Title: Mus musculus Slc5a8 (Sodium-coupled monocarboxylate transporter 1) [Q8BYF6]

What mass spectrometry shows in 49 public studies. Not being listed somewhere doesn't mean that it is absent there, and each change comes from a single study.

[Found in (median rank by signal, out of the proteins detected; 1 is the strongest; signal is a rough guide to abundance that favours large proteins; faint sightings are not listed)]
- urine  no. 430 of 2000 (1 study)
- kidney  no. 1000 of 5100 (26 studies, middle half 890 to 1200)
- kidney tubules  no. 1300 of 6100 (2 studies, 1200 to 1500)
- feces (microbial community with Mus musculus)  no. 500 of 750 (1 study)
- kidney cortex  no. 840 of 1700 (1 study)
- colon epithelium (Mus musculus with Citrobacter rodentium)  no. 1700 of 6300 (1 study)
- glomerulus  no. 2200 of 5100 (2 studies, 2100 to 2300)
- small intestine epithelium  no. 2500 of 4900 (1 study)
- colon  no. 3400 of 8800 (3 studies, 3100 to 4800)
- ileum  no. 3100 of 6100 (1 study)
- colon epithelial cells  no. 3600 of 6800 (3 studies, 3100 to 3700)
- distal colon  no. 3500 of 6000 (1 study)
- small intestine  no. 4000 of 6900 (1 study)
- intestinal epithelial cells  no. 4400 of 7300 (1 study)
- intestine  no. 4900 of 8000 (1 study)
- glomeruli  no. 6800 of 9700 (1 study)

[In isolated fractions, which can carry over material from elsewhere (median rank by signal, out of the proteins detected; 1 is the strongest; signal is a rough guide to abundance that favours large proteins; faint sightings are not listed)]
- kidney, integral membranes  no. 200 of 1700 (1 study)

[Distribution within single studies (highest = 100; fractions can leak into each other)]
- kidney 100, liver 5, brain 4
- kidney 100
- kidney 100, liver 28, brain 12
- kidney 100, large intestine 17

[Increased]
- 4 weeks vs 1 week of age — kidney of C57BL/6J mice — 3.6x (n=10)

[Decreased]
- unilateral ureteral obstruction vs sham operation — kidney of adult mice — 20x (n=5)
- ischemia-reperfusion injury vs sham, both on control diet — kidney of male mice — 1.8x (n=3)
- ischemia-reperfusion injury vs sham, both on methionine-deprived diet — kidney of male mice — 2.1x (n=3)

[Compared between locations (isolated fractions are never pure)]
- distal vs proximal colon epithelium — Mus musculus — quantified only in distal colon (n=4)
- villi vs crypts, both pair-fed — Mus musculus — 4x higher (n=7)
- kidney vs brain — Mus musculus — 28x higher (n=2)
- kidney vs brain — Mus musculus — 8.3x higher (n=2)
- kidney vs liver, ZT7 — Mus musculus nuclear extract — quantified only in Kidney ZT7 (n=3)
- kidney vs liver, ZT10 — Mus musculus nuclear extract — quantified only in Kidney ZT10 (n=3)
- liver vs brain — Mus musculus — 2.3x higher (n=2)
- lung vs kidney — Mus musculus — quantified only in kidney (n=3)

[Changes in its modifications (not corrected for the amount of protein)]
- S498 O-GalNAc glycosylation (Q8BYF6): Galnt3 knockout vs wild type — submandibular gland of six-month-old female mice — 6.6x lower (n=2)
- S498 O-GalNAc glycosylation (Q8BYF6): Galnt3 knockout vs wild type — submandibular gland of six-month-old male mice — 5.3x lower (n=2)
- T499 O-GalNAc glycosylation (Q8BYF6): Galnt3 knockout vs wild type — submandibular gland of six-month-old female mice — 1.4x lower (n=2)
- T499 O-GalNAc glycosylation (Q8BYF6): Galnt3 knockout vs wild type — submandibular gland of six-month-old male mice — 2.1x lower (n=2)